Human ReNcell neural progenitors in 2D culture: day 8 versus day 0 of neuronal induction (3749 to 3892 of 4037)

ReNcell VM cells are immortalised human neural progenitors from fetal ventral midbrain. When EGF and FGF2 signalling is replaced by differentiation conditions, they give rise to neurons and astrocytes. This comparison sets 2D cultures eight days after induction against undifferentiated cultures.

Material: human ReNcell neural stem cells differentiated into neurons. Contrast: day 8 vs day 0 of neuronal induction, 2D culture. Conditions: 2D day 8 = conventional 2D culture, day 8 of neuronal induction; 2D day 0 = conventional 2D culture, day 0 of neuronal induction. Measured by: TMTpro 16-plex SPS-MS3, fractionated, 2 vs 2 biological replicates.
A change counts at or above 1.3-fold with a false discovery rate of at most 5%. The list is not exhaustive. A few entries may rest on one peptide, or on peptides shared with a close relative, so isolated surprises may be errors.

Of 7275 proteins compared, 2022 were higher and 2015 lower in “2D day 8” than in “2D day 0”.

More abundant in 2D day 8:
{"Gene name": "COMMD7", "Name": "COMM domain-containing protein 7", "Fold": "1.4x", "Same direction in": "2/2", "q": 0.01}
{"Gene name": "KIAA0232", "Name": "Uncharacterized protein KIAA0232", "Fold": "1.4x", "Same direction in": "2/2", "q": 0.04}
{"Gene name": "F8A1", "Name": "40-kDa huntingtin-associated protein", "Fold": "1.4x", "Same direction in": "2/2", "q": 0.03}
{"Gene name": "SEPTIN10", "Name": "Septin-10", "Fold": "1.4x", "Same direction in": "2/2", "q": 0.01}
{"Gene name": "ERC1", "Name": "ELKS/Rab6-interacting/CAST family member 1", "Fold": "1.4x", "Same direction in": "2/2", "q": 0.01}
{"Gene name": "ARL6IP1", "Name": "ADP-ribosylation factor-like protein 6-interacting protein 1", "Fold": "1.4x", "Same direction in": "2/2", "q": 0.02}
{"Gene name": "ERP44", "Name": "Endoplasmic reticulum resident protein 44", "Fold": "1.4x", "Same direction in": "2/2", "q": 0.04}
{"Gene name": "MPDZ", "Name": "Multiple PDZ domain protein", "Fold": "1.4x", "Same direction in": "2/2", "q": 0.02}
{"Gene name": "HSD17B10", "Name": "3-hydroxyacyl-CoA dehydrogenase type-2", "Fold": "1.4x", "Same direction in": "2/2", "q": 0.03}
{"Gene name": "APC", "Name": "Adenomatous polyposis coli protein", "Fold": "1.4x", "Same direction in": "2/2", "q": 0.02}
{"Gene name": "OR52N4", "Name": "Olfactory receptor 52N4", "Fold": "1.4x", "Same direction in": "2/2", "q": 0.05}
{"Gene name": "ACY1", "Name": "Aminoacylase-1", "Fold": "1.4x", "Same direction in": "2/2", "q": 0.03}
{"Gene name": "PRPSAP1", "Name": "Phosphoribosyl pyrophosphate synthase-associated protein 1", "Fold": "1.4x", "Same direction in": "2/2", "q": 0.04}
{"Gene name": "WDTC1", "Name": "WD and tetratricopeptide repeats protein 1", "Fold": "1.4x", "Same direction in": "2/2", "q": 0.04}
{"Gene name": "MIF4GD", "Name": "MIF4G domain-containing protein", "Fold": "1.4x", "Same direction in": "2/2", "q": 0.04}
{"Gene name": "AKAP12", "Name": "A-kinase anchor protein 12", "Fold": "1.4x", "Same direction in": "2/2", "q": 0.02}
{"Gene name": "RBM47", "Name": "RNA-binding protein 47", "Fold": "1.4x", "Same direction in": "2/2", "q": 0.03}
{"Gene name": "TBC1D5", "Name": "TBC1 domain family member 5", "Fold": "1.4x", "Same direction in": "2/2", "q": 0.02}
{"Gene name": "ACSF3", "Name": "Malonate--CoA ligase ACSF3, mitochondrial", "Fold": "1.4x", "Same direction in": "2/2", "q": 0.04}
{"Gene name": "CHUK", "Name": "Inhibitor of nuclear factor kappa-B kinase subunit alpha", "Fold": "1.4x", "Same direction in": "2/2", "q": 0.04}
{"Gene name": "FUT8", "Name": "Alpha-(1,6)-fucosyltransferase", "Fold": "1.4x", "Same direction in": "2/2", "q": 0.04}
{"Gene name": "DNM3", "Name": "Dynamin-3", "Fold": "1.4x", "Same direction in": "2/2", "q": 0.02}
{"Gene name": "TMED7", "Name": "Transmembrane emp24 domain-containing protein 7", "Fold": "1.4x", "Same direction in": "2/2", "q": 0.03}
{"Gene name": "NR3C1", "Name": "Glucocorticoid receptor", "Fold": "1.4x", "Same direction in": "2/2", "q": 0.03}
{"Gene name": "CDK17", "Name": "Cyclin-dependent kinase 17", "Fold": "1.4x", "Same direction in": "2/2", "q": 0.02}
{"Gene name": "LGALS3", "Name": "Galectin-3", "Fold": "1.4x", "Same direction in": "2/2", "q": 0.05}
{"Gene name": "LANCL1", "Name": "Glutathione S-transferase LANCL1", "Fold": "1.4x", "Same direction in": "2/2", "q": 0.02}
{"Gene name": "TGFBRAP1", "Name": "Transforming growth factor-beta receptor-associated protein 1", "Fold": "1.4x", "Same direction in": "2/2", "q": 0.03}
{"Gene name": "PGGT1B", "Name": "Geranylgeranyl transferase type-1 subunit beta", "Fold": "1.4x", "Same direction in": "2/2", "q": 0.02}
{"Gene name": "SBDS", "Name": "Ribosome maturation protein SBDS", "Fold": "1.4x", "Same direction in": "2/2", "q": 0.04}
{"Gene name": "CCDC102A", "Name": "Coiled-coil domain-containing protein 102A", "Fold": "1.4x", "Same direction in": "2/2", "q": 0.04}
{"Gene name": "PTPN23", "Name": "Tyrosine-protein phosphatase non-receptor type 23", "Fold": "1.4x", "Same direction in": "2/2", "q": 0.02}
{"Gene name": "RDX", "Name": "Radixin", "Fold": "1.4x", "Same direction in": "2/2", "q": 0.02}
{"Gene name": "PLEKHM2", "Name": "Pleckstrin homology domain-containing family M member 2", "Fold": "1.4x", "Same direction in": "2/2", "q": 0.02}
{"Gene name": "VPS18", "Name": "Vacuolar protein sorting-associated protein 18 homolog", "Fold": "1.4x", "Same direction in": "2/2", "q": 0.04}
{"Gene name": "MTPN", "Name": "Myotrophin", "Fold": "1.4x", "Same direction in": "2/2", "q": 0.02}
{"Gene name": "FAM234A", "Name": "Protein FAM234A", "Fold": "1.4x", "Same direction in": "2/2", "q": 0.05}
{"Gene name": "IFT81", "Name": "Intraflagellar transport protein 81 homolog", "Fold": "1.4x", "Same direction in": "2/2", "q": 0.02}
{"Gene name": "ST13", "Name": "Hsc70-interacting protein", "Fold": "1.4x", "Same direction in": "2/2", "q": 0.02}
{"Gene name": "DAB2IP", "Name": "Disabled homolog 2-interacting protein", "Fold": "1.4x", "Same direction in": "2/2", "q": 0.01}
{"Gene name": "PCCA", "Name": "Propionyl-CoA carboxylase alpha chain, mitochondrial", "Fold": "1.4x", "Same direction in": "2/2", "q": 0.05}
{"Gene name": "ULK1", "Name": "Serine/threonine-protein kinase ULK1", "Fold": "1.4x", "Same direction in": "2/2", "q": 0.03}
{"Gene name": "ADGRL2", "Name": "Adhesion G protein-coupled receptor L2", "Fold": "1.4x", "Same direction in": "2/2", "q": 0.01}
{"Gene name": "CPNE1", "Name": "Copine-1", "Fold": "1.4x", "Same direction in": "2/2", "q": 0.04}
{"Gene name": "DCAF11", "Name": "DDB1- and CUL4-associated factor 11", "Fold": "1.4x", "Same direction in": "2/2", "q": 0.03}
{"Gene name": "ERAP1", "Name": "Endoplasmic reticulum aminopeptidase 1", "Fold": "1.4x", "Same direction in": "2/2", "q": 0.04}
{"Gene name": "LRCH4", "Name": "Leucine-rich repeat and calponin homology domain-containing protein 4", "Fold": "1.4x", "Same direction in": "2/2", "q": 0.03}
{"Gene name": "RCAN1", "Name": "Calcipressin-1", "Fold": "1.4x", "Same direction in": "2/2", "q": 0.04}
{"Gene name": "VPS53", "Name": "Vacuolar protein sorting-associated protein 53 homolog", "Fold": "1.4x", "Same direction in": "2/2", "q": 0.03}
{"Gene name": "THYN1", "Name": "Thymocyte nuclear protein 1", "Fold": "1.4x", "Same direction in": "2/2", "q": 0.03}
{"Gene name": "TRIOBP", "Name": "TRIO and F-actin-binding protein", "Fold": "1.4x", "Same direction in": "2/2", "q": 0.02}
{"Gene name": "GPSM1", "Name": "G-protein-signaling modulator 1", "Fold": "1.4x", "Same direction in": "2/2", "q": 0.04}
{"Gene name": "CALM3", "Name": "Calmodulin-3", "Fold": "1.4x", "Same direction in": "2/2", "q": 0.02}
{"Gene name": "ERP29", "Name": "Endoplasmic reticulum resident protein 29", "Fold": "1.4x", "Same direction in": "2/2", "q": 0.05}
{"Gene name": "GABARAP", "Name": "Gamma-aminobutyric acid receptor-associated protein", "Fold": "1.4x", "Same direction in": "2/2", "q": 0.03}
{"Gene name": "WDR35", "Name": "WD repeat-containing protein 35", "Fold": "1.4x", "Same direction in": "2/2", "q": 0.02}
{"Gene name": "LANCL2", "Name": "LanC-like protein 2", "Fold": "1.4x", "Same direction in": "2/2", "q": 0.02}
{"Gene name": "CHMP3", "Name": "Charged multivesicular body protein 3", "Fold": "1.4x", "Same direction in": "2/2", "q": 0.02}
{"Gene name": "ATRN", "Name": "Attractin", "Fold": "1.4x", "Same direction in": "2/2", "q": 0.04}
{"Gene name": "TBK1", "Name": "Serine/threonine-protein kinase TBK1", "Fold": "1.4x", "Same direction in": "2/2", "q": 0.02}
{"Gene name": "EML3", "Name": "Echinoderm microtubule-associated protein-like 3", "Fold": "1.4x", "Same direction in": "2/2", "q": 0.05}
{"Gene name": "DCTN2", "Name": "Dynactin subunit 2", "Fold": "1.4x", "Same direction in": "2/2", "q": 0.03}
{"Gene name": "DCTN4", "Name": "Dynactin subunit 4", "Fold": "1.4x", "Same direction in": "2/2", "q": 0.02}
{"Gene name": "SRI", "Name": "Sorcin", "Fold": "1.4x", "Same direction in": "2/2", "q": 0.03}
{"Gene name": "MYH14", "Name": "Myosin-14", "Fold": "1.4x", "Same direction in": "2/2", "q": 0.02}
{"Gene name": "BORCS5", "Name": "BLOC-1-related complex subunit 5", "Fold": "1.3x", "Same direction in": "2/2", "q": 0.04}
{"Gene name": "ARHGEF18", "Name": "Rho guanine nucleotide exchange factor 18", "Fold": "1.3x", "Same direction in": "2/2", "q": 0.02}
{"Gene name": "SCYL2", "Name": "SCY1-like protein 2", "Fold": "1.3x", "Same direction in": "2/2", "q": 0.04}
{"Gene name": "WDR1", "Name": "WD repeat-containing protein 1", "Fold": "1.3x", "Same direction in": "2/2", "q": 0.02}
{"Gene name": "PIP4K2C", "Name": "Phosphatidylinositol 5-phosphate 4-kinase type-2 gamma", "Fold": "1.3x", "Same direction in": "2/2", "q": 0.04}
{"Gene name": "LIN7C", "Name": "Protein lin-7 homolog C", "Fold": "1.3x", "Same direction in": "2/2", "q": 0.02}
{"Gene name": "TSNAX", "Name": "Translin-associated protein X", "Fold": "1.3x", "Same direction in": "2/2", "q": 0.03}

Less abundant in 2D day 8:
{"Gene": "LIMK1", "Description": "LIM domain kinase 1", "Fold": "1.4x", "Same direction in": "2/2", "q": 0.04}
{"Gene": "MBD2", "Description": "Methyl-CpG-binding domain protein 2", "Fold": "1.4x", "Same direction in": "2/2", "q": 0.04}
{"Gene": "SDF4", "Description": "45 kDa calcium-binding protein", "Fold": "1.4x", "Same direction in": "2/2", "q": 0.02}
{"Gene": "EIF2B3", "Description": "Translation initiation factor eIF2B subunit gamma", "Fold": "1.4x", "Same direction in": "2/2", "q": 0.05}
{"Gene": "SF3B1", "Description": "Splicing factor 3B subunit 1", "Fold": "1.4x", "Same direction in": "2/2", "q": 0.02}
{"Gene": "BOLA2", "Description": "BolA-like protein 2", "Fold": "1.4x", "Same direction in": "2/2", "q": 0.02}
{"Gene": "AKAP11", "Description": "A-kinase anchor protein 11", "Fold": "1.4x", "Same direction in": "2/2", "q": 0.04}
{"Gene": "ACTL6A", "Description": "Actin-like protein 6A", "Fold": "1.4x", "Same direction in": "2/2", "q": 0.04}
{"Gene": "STIP1", "Description": "Stress-induced-phosphoprotein 1", "Fold": "1.4x", "Same direction in": "2/2", "q": 0.02}
{"Gene": "DNAAF5", "Description": "Dynein axonemal assembly factor 5", "Fold": "1.4x", "Same direction in": "2/2", "q": 0.04}
{"Gene": "MRPL50", "Description": "Large ribosomal subunit protein mL50", "Fold": "1.4x", "Same direction in": "2/2", "q": 0.03}
{"Gene": "GTF2I", "Description": "General transcription factor II-I", "Fold": "1.4x", "Same direction in": "2/2", "q": 0.05}
{"Gene": "EPRS1", "Description": "Bifunctional glutamate/proline--tRNA ligase", "Fold": "1.4x", "Same direction in": "2/2", "q": 0.02}
{"Gene": "PCNT", "Description": "Pericentrin", "Fold": "1.4x", "Same direction in": "2/2", "q": 0.03}
{"Gene": "SOX5", "Description": "Transcription factor SOX-5", "Fold": "1.4x", "Same direction in": "2/2", "q": 0.02}
{"Gene": "METTL21A", "Description": "Protein N-lysine methyltransferase METTL21A", "Fold": "1.4x", "Same direction in": "2/2", "q": 0.03}
{"Gene": "MRPL48", "Description": "Large ribosomal subunit protein mL48", "Fold": "1.4x", "Same direction in": "2/2", "q": 0.03}
{"Gene": "SMARCB1", "Description": "SWI/SNF-related matrix-associated actin-dependent regulator of chromatin subfamily B member 1", "Fold": "1.3x", "Same direction in": "2/2", "q": 0.04}
{"Gene": "CHD1L", "Description": "Chromodomain-helicase-DNA-binding protein 1-like", "Fold": "1.3x", "Same direction in": "2/2", "q": 0.02}
{"Gene": "STARD13", "Description": "StAR-related lipid transfer protein 13", "Fold": "1.3x", "Same direction in": "2/2", "q": 0.03}
{"Gene": "RPL6", "Description": "Large ribosomal subunit protein eL6", "Fold": "1.3x", "Same direction in": "2/2", "q": 0.05}
{"Gene": "UBE4B", "Description": "Ubiquitin conjugation factor E4 B", "Fold": "1.3x", "Same direction in": "2/2", "q": 0.02}
{"Gene": "EIF2B5", "Description": "Translation initiation factor eIF2B subunit epsilon", "Fold": "1.3x", "Same direction in": "2/2", "q": 0.03}
{"Gene": "TRIM32", "Description": "E3 ubiquitin-protein ligase TRIM32", "Fold": "1.3x", "Same direction in": "2/2", "q": 0.02}
{"Gene": "ZW10", "Description": "Centromere/kinetochore protein zw10 homolog", "Fold": "1.3x", "Same direction in": "2/2", "q": 0.02}
{"Gene": "FBRS", "Description": "Probable fibrosin-1", "Fold": "1.3x", "Same direction in": "2/2", "q": 0.02}
{"Gene": "METAP1", "Description": "Methionine aminopeptidase 1", "Fold": "1.3x", "Same direction in": "2/2", "q": 0.02}
{"Gene": "GSPT1", "Description": "Eukaryotic peptide chain release factor GTP-binding subunit ERF3A", "Fold": "1.3x", "Same direction in": "2/2", "q": 0.02}
{"Gene": "KDM3A", "Description": "Lysine-specific demethylase 3A", "Fold": "1.3x", "Same direction in": "2/2", "q": 0.02}
{"Gene": "TATDN1", "Description": "Deoxyribonuclease TATDN1", "Fold": "1.3x", "Same direction in": "2/2", "q": 0.02}
{"Gene": "RPRD2", "Description": "Regulation of nuclear pre-mRNA domain-containing protein 2", "Fold": "1.3x", "Same direction in": "2/2", "q": 0.02}
{"Gene": "CSRP2", "Description": "Cysteine and glycine-rich protein 2", "Fold": "1.3x", "Same direction in": "2/2", "q": 0.03}
{"Gene": "FJX1", "Description": "Four-jointed box protein 1", "Fold": "1.3x", "Same direction in": "2/2", "q": 0.02}
{"Gene": "PPIE", "Description": "Peptidyl-prolyl cis-trans isomerase E", "Fold": "1.3x", "Same direction in": "2/2", "q": 0.02}
{"Gene": "MRPL4", "Description": "Large ribosomal subunit protein uL4m", "Fold": "1.3x", "Same direction in": "2/2", "q": 0.02}
{"Gene": "UBN2", "Description": "Ubinuclein-2", "Fold": "1.3x", "Same direction in": "2/2", "q": 0.02}
{"Gene": "ZNF219", "Description": "Zinc finger protein 219", "Fold": "1.3x", "Same direction in": "2/2", "q": 0.04}
{"Gene": "CENPB", "Description": "Major centromere autoantigen B", "Fold": "1.3x", "Same direction in": "2/2", "q": 0.04}
{"Gene": "AIMP2", "Description": "Aminoacyl tRNA synthase complex-interacting multifunctional protein 2", "Fold": "1.3x", "Same direction in": "2/2", "q": 0.03}
{"Gene": "MRPL15", "Description": "Large ribosomal subunit protein uL15m", "Fold": "1.3x", "Same direction in": "2/2", "q": 0.02}
{"Gene": "ARHGAP10", "Description": "Rho GTPase-activating protein 10", "Fold": "1.3x", "Same direction in": "2/2", "q": 0.02}
{"Gene": "ZMYM3", "Description": "Zinc finger MYM-type protein 3", "Fold": "1.3x", "Same direction in": "2/2", "q": 0.02}
{"Gene": "TERF1", "Description": "Telomeric repeat-binding factor 1", "Fold": "1.3x", "Same direction in": "2/2", "q": 0.02}
{"Gene": "UMPS", "Description": "Uridine 5'-monophosphate synthase", "Fold": "1.3x", "Same direction in": "2/2", "q": 0.05}
{"Gene": "NOP58", "Description": "Nucleolar protein 58", "Fold": "1.3x", "Same direction in": "2/2", "q": 0.03}
{"Gene": "QRICH1", "Description": "Transcriptional regulator QRICH1", "Fold": "1.3x", "Same direction in": "2/2", "q": 0.04}
{"Gene": "TPR", "Description": "Nucleoprotein TPR", "Fold": "1.3x", "Same direction in": "2/2", "q": 0.02}
{"Gene": "HNRNPK", "Description": "Heterogeneous nuclear ribonucleoprotein K", "Fold": "1.3x", "Same direction in": "2/2", "q": 0.03}
{"Gene": "RPS8", "Description": "Small ribosomal subunit protein eS8", "Fold": "1.3x", "Same direction in": "2/2", "q": 0.02}
{"Gene": "FZD3", "Description": "Frizzled-3", "Fold": "1.3x", "Same direction in": "2/2", "q": 0.02}
{"Gene": "EXT1", "Description": "Exostosin-1", "Fold": "1.3x", "Same direction in": "2/2", "q": 0.04}
{"Gene": "ZNF462", "Description": "Zinc finger protein 462", "Fold": "1.3x", "Same direction in": "2/2", "q": 0.02}
{"Gene": "NDUFAF7", "Description": "Protein arginine methyltransferase NDUFAF7, mitochondrial", "Fold": "1.3x", "Same direction in": "2/2", "q": 0.02}
{"Gene": "RPL15", "Description": "Large ribosomal subunit protein eL15", "Fold": "1.3x", "Same direction in": "2/2", "q": 0.03}
{"Gene": "MRPL32", "Description": "Large ribosomal subunit protein bL32m", "Fold": "1.3x", "Same direction in": "2/2", "q": 0.04}
{"Gene": "KMT2B", "Description": "Histone-lysine N-methyltransferase 2B", "Fold": "1.3x", "Same direction in": "2/2", "q": 0.03}
{"Gene": "YTHDF1", "Description": "YTH domain-containing family protein 1", "Fold": "1.3x", "Same direction in": "2/2", "q": 0.03}
{"Gene": "GTPBP6", "Description": "Putative GTP-binding protein 6", "Fold": "1.3x", "Same direction in": "2/2", "q": 0.03}
{"Gene": "TEX10", "Description": "Testis-expressed protein 10", "Fold": "1.3x", "Same direction in": "2/2", "q": 0.02}
{"Gene": "POLR2C", "Description": "DNA-directed RNA polymerase II subunit RPB3", "Fold": "1.3x", "Same direction in": "2/2", "q": 0.03}
{"Gene": "SNRNP200", "Description": "U5 small nuclear ribonucleoprotein 200 kDa helicase", "Fold": "1.3x", "Same direction in": "2/2", "q": 0.02}
{"Gene": "MTA1", "Description": "Metastasis-associated protein MTA1", "Fold": "1.3x", "Same direction in": "2/2", "q": 0.03}
{"Gene": "HSP90AA1", "Description": "Heat shock protein HSP 90-alpha", "Fold": "1.3x", "Same direction in": "2/2", "q": 0.03}
{"Gene": "YTHDF3", "Description": "YTH domain-containing family protein 3", "Fold": "1.3x", "Same direction in": "2/2", "q": 0.04}
{"Gene": "BAG5", "Description": "BAG family molecular chaperone regulator 5", "Fold": "1.3x", "Same direction in": "2/2", "q": 0.02}
{"Gene": "TASOR", "Description": "Protein TASOR", "Fold": "1.3x", "Same direction in": "2/2", "q": 0.02}
{"Gene": "LYRM7", "Description": "Complex III assembly factor LYRM7", "Fold": "1.3x", "Same direction in": "2/2", "q": 0.02}
{"Gene": "HSPA9", "Description": "Stress-70 protein, mitochondrial", "Fold": "1.3x", "Same direction in": "2/2", "q": 0.04}
{"Gene": "MIDEAS", "Description": "Mitotic deacetylase-associated SANT domain protein", "Fold": "1.3x", "Same direction in": "2/2", "q": 0.04}
{"Gene": "TTC38", "Description": "Tetratricopeptide repeat protein 38", "Fold": "1.3x", "Same direction in": "2/2", "q": 0.05}
{"Gene": "CCNL1", "Description": "Cyclin-L1", "Fold": "1.3x", "Same direction in": "2/2", "q": 0.05}
{"Gene": "ATL2", "Description": "Atlastin-2", "Fold": "1.3x", "Same direction in": "2/2", "q": 0.03}